# ORM1-like protein 2 (ORMDL2), Homo sapiens

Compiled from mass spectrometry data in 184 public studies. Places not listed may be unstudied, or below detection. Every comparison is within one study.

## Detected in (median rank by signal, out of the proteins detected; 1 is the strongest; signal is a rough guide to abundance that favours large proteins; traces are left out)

endothelial colony forming cells; no. 980 of 8300 (1 study)
HEL cells; no. 1200 of 5500 (1 study)
PEO1 cells; no. 1300 of 6300 (1 study)
CD4+ CAR-T cells; no. 1300 of 5100 (1 study)
SK-N-BE(2) cells; no. 1800 of 7600 (1 study)
T47D cells; no. 1600 of 5900 (3 studies, 900 to 4600)
LX-2 cells; no. 1800 of 7300 (2 studies, 1800 to 1900)
jejunal enteroids; no. 1800 of 6700 (1 study)
liver sinusoidal endothelial cells; no. 1900 of 6800 (1 study)
hepatocytes; no. 1500 of 4200 (2 studies, 1300 to 1700)
SK-MEL-2 cells; no. 2000 of 6600 (1 study)
AGS cells; no. 1800 of 5300 (3 studies, 1600 to 2600)
hepatic stellate cells; no. 2000 of 6400 (1 study)
LS174T cells; no. 1900 of 6000 (1 study)
articular chondrocytes; no. 2100 of 7200 (1 study)
skin organoid epidermis; no. 2200 of 7100 (1 study)
IMR-90 cells; no. 2200 of 7500 (1 study)
AC16 cells; no. 2100 of 6500 (2 studies, 2000 to 2100)
A549-ACE2 cells (Homo sapiens with Severe acute respiratory syndrome-related coronavirus); no. 2000 of 5700 (1 study)
22Rv1 cells; no. 2100 of 5800 (2 studies, 400 to 3800)
jejunal enterocytes; no. 2200 of 6200 (1 study)
H441 cells; no. 2500 of 7600 (3 studies, 1300 to 3400)
HUVEC-CS cells; no. 2200 of 5900 (1 study)
bronchial epithelial cells; no. 2200 of 5500 (1 study)
Huh7 cells; no. 2700 of 7900 (6 studies, 750 to 7100)
bronchial epithelial cells (Homo sapiens with Severe acute respiratory syndrome-related coronavirus); no. 2200 of 5400 (1 study)
EBC-1 cells; no. 2600 of 7100 (1 study)
granulosa cells; no. 2100 of 4600 (1 study)
cultured cancer cells; no. 2900 of 8300 (1 study)
BT40 cells; no. 2200 of 4600 (1 study)
adrenal gland; no. 2500 of 6300 (1 study)
bronchial epithelial cells (Homo sapiens with Severe acute respiratory syndrome coronavirus 2); no. 2300 of 5400 (1 study)
HFF-1 cells (Homo sapiens with Human betaherpesvirus 5); no. 2300 of 5100 (1 study)
iPSC-derived midbrain progenitor cells; no. 2600 of 6700 (1 study)
ChiPS4 cells; no. 2000 of 3900 (1 study)
HCT-15 cells; no. 2400 of 5400 (1 study)
HepG2 cells; no. 3000 of 7800 (5 studies, 2100 to 6600)
OV231 cells; no. 2900 of 7200 (1 study)
monocyte-derived macrophages; no. 2600 of 5900 (3 studies, 2500 to 3600)
RERF-LC-KJ cells; no. 2000 of 3300 (1 study)
TT cells; no. 3200 of 8100 (1 study)
HGEK-16 gingival keratinocytes; no. 2000 of 3100 (1 study)
Panc-1 cells; no. 2900 of 6600 (2 studies, 1800 to 4000)
skin fibroblasts; no. 2400 of 4500 (1 study)
MCF10A cells; no. 3000 of 6800 (2 studies, 2200 to 3800)
A549 cells (Homo sapiens with Influenza A virus); no. 3300 of 8600 (3 studies, 3000 to 3300)
hepatocyte-like cells; no. 2100 of 3300 (1 study)
A549 cells (Homo sapiens with Human adenovirus C serotype 5); no. 2700 of 5600 (1 study)
hepatic progenitor cells; no. 2100 of 3400 (1 study)
HGEK-16 gingival keratinocytes (Homo sapiens with Aggregatibacter aphrophilus with Aggregatibacter actinomycetemcomitans); no. 2100 of 3300 (1 study)
skin; no. 2100 of 3400 (1 study)
A549-ACE2 cells (Homo sapiens with Severe acute respiratory syndrome coronavirus 2); no. 2700 of 5400 (2 studies, 2100 to 3300)
HGEK-16 gingival keratinocytes (Homo sapiens with Aggregatibacter aphrophilus); no. 2100 of 3300 (1 study)
cultured adipocytes; no. 2900 of 6000 (1 study)
HL-60 cells; no. 2800 of 5900 (1 study)
organotypic epidermis; no. 3000 of 6700 (1 study)
leukemic stem/progenitor cells; no. 3300 of 7800 (1 study)
LNCaP AI cells; no. 3100 of 6700 (1 study)
A549 cells; no. 3100 of 6900 (12 studies, middle half 2500 to 3600)
HGEK-16 gingival keratinocytes (Homo sapiens with Aggregatibacter actinomycetemcomitans); no. 2200 of 3300 (1 study)
urothelial tumor cells; no. 2300 of 3700 (1 study)
liver; no. 3000 of 6000 (3 studies, 1700 to 3100)
N/TERT-1 keratinocytes; no. 3200 of 6900 (1 study)
A549-ACE2 cells; no. 2900 of 5400 (2 studies, 2500 to 3200)
MDA-MB-231 cells; no. 3800 of 9300 (3 studies, 2900 to 6300)
HFF-1 cells; no. 2900 of 5400 (1 study)
jejunal mucosa; no. 3200 of 6400 (1 study)
urothelial tumoroids; no. 2500 of 3800 (1 study)
neutrophils; no. 2800 of 5000 (1 study)
HT-1080 cells; no. 2900 of 5000 (1 study)
HPAF-II cells; no. 2800 of 4900 (1 study)
HEK293T cells; no. 3500 of 7400 (5 studies, 2900 to 5900)
SCaBER cells; no. 3100 of 5400 (1 study)
melanoma; no. 3000 of 4800 (1 study)
fibroblasts; no. 3700 of 7600 (1 study)
mobilized peripheral blood CD34+ cells; no. 3900 of 8300 (1 study)
umbilical vein endothelial cells; no. 3500 of 6300 (2 studies, 2300 to 4700)
EGI-1 cells; no. 3400 of 5800 (1 study)
A549 cells (Homo sapiens with Influenza B virus); no. 3300 of 5300 (1 study)
RKO cells; no. 3600 of 6300 (2 studies, 3300 to 3800)
HEK293 cells; no. 3900 of 7600 (6 studies, 1100 to 6400)
OVCAR-3 cells; no. 3900 of 7300 (1 study)
SU.86.86 cells; no. 4000 of 7900 (1 study)
cortical organoids; no. 3200 of 4800 (1 study)
DLD-1 cells; no. 4000 of 7800 (2 studies, 3400 to 4600)
SK-MEL-147 cells; no. 4100 of 8000 (1 study)
K562 cells; no. 4000 of 7500 (2 studies, 3000 to 5000)
A431 cells; no. 4200 of 8000 (2 studies, 3400 to 4900)
UM-UC-3 cells; no. 3400 of 5200 (1 study)
bladder cancer cell lines; no. 3300 of 4900 (1 study)
PSN1 cells; no. 4500 of 8900 (1 study)
head and neck squamous cell carcinoma tumor; no. 4600 of 9200 (1 study)
induced pluripotent stem cells; no. 4300 of 7900 (5 studies, 1800 to 5200)
gastric cancer cell lines; no. 4200 of 7500 (1 study)
Huh7 cells (Homo sapiens with Severe acute respiratory syndrome coronavirus 2); no. 4200 of 7600 (1 study)
astrocytes (Homo sapiens with Severe acute respiratory syndrome coronavirus 2); no. 3600 of 5600 (1 study)
GAMG cells; no. 4200 of 7400 (1 study)
U-87 MG cells; no. 4200 of 7400 (1 study)
PC-3 cells; no. 4200 of 7500 (5 studies, 1400 to 5000)
LM3 cells; no. 3600 of 5300 (1 study)
foreskin fibroblasts; no. 4600 of 9000 (1 study)
cerebral organoids; no. 3800 of 6100 (2 studies, 3700 to 4000)
OVCAR-8 cells; no. 4000 of 6600 (1 study)
THP-1 macrophages; no. 3700 of 5500 (1 study)
astrocytes; no. 3700 of 5600 (1 study)
hESC-derived organoids; no. 4200 of 7200 (1 study)
LNCaP cells; no. 4400 of 7700 (2 studies, 3400 to 5400)
embryoid bodies; no. 4900 of 9500 (1 study)
HaCaT cells; no. 4800 of 9000 (2 studies, 3100 to 6400)
CD8+ CAR-T cells; no. 4000 of 6400 (1 study)
iPSC-derived macrophages; no. 4900 of 9100 (1 study)
U2OS cells; no. 4900 of 9300 (2 studies, 3600 to 6300)
MCF-7 cells; no. 4400 of 7300 (8 studies, middle half 1500 to 4900)
A673 cells; no. 4100 of 6300 (1 study)
ML-2 cells; no. 3900 of 5800 (1 study)
iPSC-derived cardiac cells; no. 4400 of 6800 (1 study)
COR-L24 cells; no. 5000 of 8500 (1 study)
esophagus; no. 4200 of 6000 (1 study)
embryonic stem cells; no. 5200 of 9000 (1 study)
kidney endothelial cells; no. 5100 of 8500 (1 study)
pericytes (Homo sapiens with Human immunodeficiency virus 1 with Severe acute respiratory syndrome coronavirus 2); no. 4500 of 6500 (1 study)
KYSE-270 cells; no. 5000 of 8300 (1 study)
pericytes; no. 4500 of 6500 (1 study)
CD4+ T cells; no. 5000 of 7700 (1 study)
SW1463 cells; no. 5300 of 8600 (1 study)
colorectal tumor; no. 5800 of 10000 (1 study)
OCI-Ly1 cells; no. 5200 of 7900 (1 study)
blood outgrowth endothelial cells; no. 5400 of 8300 (1 study)
NCI-H2030 cells; no. 5300 of 7900 (1 study)
RD cells; no. 5300 of 7700 (2 studies, 3300 to 7300)
brain endothelial cells; no. 5500 of 8500 (1 study)
293T cells; no. 5300 of 7600 (1 study)
aortic endothelial cells; no. 5600 of 8600 (1 study)
liver endothelial cells; no. 5600 of 8400 (1 study)
cardiac endothelial cells; no. 5600 of 8400 (1 study)
prostate cancer cells; no. 6100 of 9600 (1 study)
ARPE-19 cells; no. 5700 of 8300 (1 study)
NCI-H660 cells; no. 6200 of 9500 (1 study)
lung endothelial cells; no. 5900 of 8500 (1 study)
trophectoderm-like cells; no. 6000 of 8600 (1 study)
SK-MEL-28 cells; no. 7200 of 11000 (1 study)
iPSC-derived cardiomyocytes; no. 7300 of 11000 (1 study)
LS180 cells; no. 7300 of 11000 (1 study)

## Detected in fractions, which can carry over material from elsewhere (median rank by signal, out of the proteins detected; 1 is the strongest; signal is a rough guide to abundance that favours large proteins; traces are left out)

P493-6 cells, membranes; no. 750 of 2700 (1 study)
SHEP21N cells, membranes; no. 940 of 3200 (1 study)
Kelly cells, plasma membrane; no. 990 of 3400 (1 study)
IMR-90 cells, insoluble fraction; no. 1600 of 7300 (1 study)
glioblastoma cells, mitochondria-associated membranes; no. 1800 of 7500 (1 study)

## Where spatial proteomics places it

endoplasmic reticulum membrane; HEK293 cells

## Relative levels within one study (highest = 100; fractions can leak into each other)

thyroid cancer cells 100, upper aerodigestive tract cancer cell lines 97, ovary cancer cell lines 78, urinary tract cancer cells 76, down to haematopoietic and lymphoid cancer cell lines 30
TT cells 100, SU.86.86 cells 53, COR-L24 cells 36, KYSE-270 cells 28
HuH-1 cells 100, HuH-6 cells 99, Huh7 cells 98, HLE cells 97, down to HepG2 cells 31
HuH-1 cells 100, Huh-6 cells 99, Huh7 cells 97, HLE cells 97, down to HepG2 cells 31
fractions of HEK293T cells: REEP5-positive ER membrane vesicles 100, microsomes 10, whole 3

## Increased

EBV infection (2 days) vs uninfected — primary B cells isolated from human peripheral blood and cultured — 1.4x (n=3)
3 µM Compound X (18 h) vs DMSO vehicle — primary human intrahepatic cholangiocytes grown in culture — 2x (n=3)
rosiglitazone vs solvent control — adipocytes differentiated in culture from stromal vascular fraction cells of human subcutaneous adipose tissue — 1.8x (n=7)
Q-VD-OPh vs DMSO vehicle — normal human epidermal keratinocytes cultured from neonatal foreskin — 1.9x (n=3)
5 µM FRB44 vs untreated — patient-derived GNS166 glioma stem cells cultured as adherent neural stem cell cultures — 2.9x (n=4)
5 µM FRB56 vs untreated — patient-derived GNS166 glioma stem cells cultured as adherent neural stem cell cultures — 3.3x (n=4)
MARCHF6 knockout vs non-targeting control — human HEK293T cells — 1.8x (n=3)
HCMV infection (72 h) vs mock, in wild-type cells — human HFF-1 foreskin fibroblasts — 1.7x (n=4)
HCMV infection (72 h) vs mock, in ZAP knockout cells — human HFF-1 foreskin fibroblasts — 2.1x (n=4)
50 µM mitragynine (24 h) vs DMSO vehicle — human HT-29 colorectal adenocarcinoma cells — 1.6x (n=5)
hydrogen peroxide (2 h, lysed 24 h later) vs untreated — proliferative early-passage human IMR90 lung fibroblasts — 2x (n=3)
day 1 vs day 0 of neuronal differentiation — H9 human embryonic stem cells differentiating into induced neurons by NGN2 induction — 1.7x (n=2)
day 2 vs day 0 of neuronal differentiation — H9 human embryonic stem cells differentiating into induced neurons by NGN2 induction — 2x (n=2)
day 8 vs day 0 of neuronal differentiation — H9 human embryonic stem cells differentiating into induced neurons by NGN2 induction — 1.9x (n=2)
day 10 vs day 0 of neuronal differentiation — H9 human embryonic stem cells differentiating into induced neurons by NGN2 induction — 1.6x (n=2)
day 4 of differentiation vs day 0 iPSCs — human Ff-I01 iPSCs differentiated into hepatocyte-like cells in 2D culture — 1.9x (n=2)
day 7 of differentiation vs day 0 iPSCs — human Ff-I01 iPSCs differentiated into hepatocyte-like cells in 2D culture — 1.5x (n=3)
day 9 of differentiation vs day 0 iPSCs — human Ff-I01 iPSCs differentiated into hepatocyte-like cells in 2D culture — 1.4x (n=3)
day 11 of differentiation vs day 0 iPSCs — human Ff-I01 iPSCs differentiated into hepatocyte-like cells in 2D culture — 2.1x (n=3); this study has 3 more such comparisons
pitavastatin plus GGPP vs pitavastatin alone, in BRAF-inhibitor resistant cells — human K029A melanoma cells — 1.4x (n=3)
10 nM R1881 vs ethanol vehicle — human LNCaP cells grown in charcoal-stripped serum medium — 2.3x (n=3)
long-term estrogen-deprived (LTED) vs parental, both serum-starved and unstimulated — human MCF7 breast cancer cells — 2.2x (n=3)
long-term estrogen-deprived (LTED) cells in their own estrogen-free medium vs parental cells in normal medium — human MCF7 breast cancer cells — 2.3x (n=3)
long-term estrogen deprivation vs parental regular medium — human MCF7 breast cancer cells — 2.6x (n=3)
RMC-7977 (168 h) vs DMSO — human PANC-1 pancreatic cancer cells — 1.6x (n=3)
sotorasib plus JWJ-01-306 vs sotorasib alone (3 days) — human pancreatic ductal adenocarcinoma cells — 2.4x (n=3)
JWJ-01-306 (5 days) vs DMSO — human pancreatic ductal adenocarcinoma cells — 1.8x (n=3)
palbociclib alone (enlarged) vs palbociclib plus Torin1 for 6 days — human RPE1 cells arrested in G1 with palbociclib — 1.6x (n=3)
enlarged cells vs contact-inhibited cells, both in palbociclib for 6 days — human RPE1 cells arrested in G1 with palbociclib — 1.6x (n=3)
10 µM TCBPA vs DMSO (8 days) — in vitro differentiated human SGBS adipocytes — 1.6x (n=4)
DOT1L inhibitor plus EZH2 inhibitor vs DMSO — human SU-DHL-6 diffuse large B cell lymphoma cells — 1.5x (n=4)
acidic pH 6.4 vs pH 7.4, both in hypoxia — human SW1222 colorectal cancer cells — 1.7x (n=3)
1 nM R1881 for 28 h vs DMSO — human VCaP prostate cancer cells after 2 days in hormone-deprived medium — 4.1x (n=3)

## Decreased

22Rv1 prostate cancer cells vs benign RWPE-1 cells, both in MEM — human 22Rv1 prostate cancer cells vs human RWPE-1 benign prostate epithelial cells — 2x (n=3)
SARS-CoV-2 infection (24 h) vs uninfected — human A549-ACE2 cells — 1.5x (n=2)
SARS-CoV-2 infection (24 h) vs mock — human Calu-3 cells — 2.5x (n=3)
day 14 of neuronal induction vs undifferentiated iPSCs — human iPSC-derived cells carrying doxycycline-inducible NGN2, cultured feeder-free — quantified only in iPSC (n=3)
apical-out suspension culture vs Matrigel culture, both in differentiation medium for 6 days — human jejunal enteroids derived from adult stem cells — 1.9x (n=4)
pitavastatin (24 h) vs DMSO, in BRAF-inhibitor resistant cells — human K029A melanoma cells — 1.3x (n=3)
differentiation day 1 (24 h) vs proliferating myoblasts (day -1) — immortalized human KM155C25 skeletal muscle satellite cells — 1.3x (n=3)
differentiation day 2 (48 h) vs proliferating myoblasts (day -1) — immortalized human KM155C25 skeletal muscle satellite cells — 1.4x (n=3)
differentiation day 3 (72 h) vs proliferating myoblasts (day -1) — immortalized human KM155C25 skeletal muscle satellite cells — 1.3x (n=3)
LNCaP prostate cancer cells vs benign RWPE-1 cells, both in MEM — human LNCaP prostate cancer cells vs human RWPE-1 benign prostate epithelial cells — 1.5x (n=3)
ALKAL2 with lorlatinib vs ALKAL2 alone, 24 h — human NB1 neuroblastoma cells — 1.4x (n=2)
IFN-γ (48 h) vs no IFN-γ, both with PTP4A1 siRNA — human NCI-H1944 lung adenocarcinoma cells — 1.7x (n=3)
PC3 prostate cancer cells vs benign RWPE-1 cells, both in MEM — human PC3 prostate cancer cells vs human RWPE-1 benign prostate epithelial cells — 1.6x (n=3)
STAU1 knockdown vs control — human RD embryonal rhabdomyosarcoma cells — 1.5x (n=3)
KSFM vs MEM culture medium in RWPE-1 cells — human RWPE-1 benign prostate epithelial cells — 1.7x (n=3)

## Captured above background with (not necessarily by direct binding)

calnexin-HA pull-down vs untagged-cell pull-down, mock-infected — anti-HA pull-downs of ER-enriched post-mitochondrial fractions from human A549 cells — 3.7x (n=6)
SLC12A6 pull-down vs GFP-SH control pull-down — Strep-Tactin pull-downs from human HEK293 cells with doxycycline-induced tagged protein expression — quantified only in SLC12A6 bait (n=2)
TurboID-TMEM120A vs TurboID-NES — streptavidin pull-downs from ER membrane fractions of human HEK293T cells treated with oleic acid — 9.8x (n=3)
wild-type envelope pull-down vs control pull-down — anti-FLAG pull-downs from human Huh7 cells expressing FLAG-tagged dengue virus envelope protein — 9.1x (n=3)
E273T envelope pull-down vs control pull-down — anti-FLAG pull-downs from human Huh7 cells expressing FLAG-tagged dengue virus envelope protein — 15x (n=3)
673A-Ald probe pull-down vs DMSO no-probe control — streptavidin pull-downs from human cells with doxycycline-induced NRAS Q61R expression after 14 days of senescence induction — quantified only in 673A-Ald probe (n=4)
OB-b3 probe vs parent compound OB-b alone — streptavidin-type (NeutrAvidin) enrichment of probe-labelled proteins from human SJSA-1 cells — quantified only in probe (n=4)

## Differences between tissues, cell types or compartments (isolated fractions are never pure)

foreskin fibroblasts vs H9 embryonic stem cells — Homo sapiens — 1.4x higher (n=3)
HCT116 vs HCT15 cells, both with BSA vehicle — Homo sapiens — 1.7x lower (n=6)
hepatic stellate cells vs hepatocytes — Homo sapiens — 2.3x lower (n=3)
HepG2 cells vs PH5CH hepatocytes — Homo sapiens — 1.6x lower (n=3)
HLE cells vs PH5CH hepatocytes — Homo sapiens — 1.8x higher (n=3)
liver sinusoidal endothelial cells vs hepatocytes — Homo sapiens — 3x lower (n=3)
PC3 vs 22RV1 cells, both vehicle controls in full medium — Homo sapiens — 4.3x lower (n=2)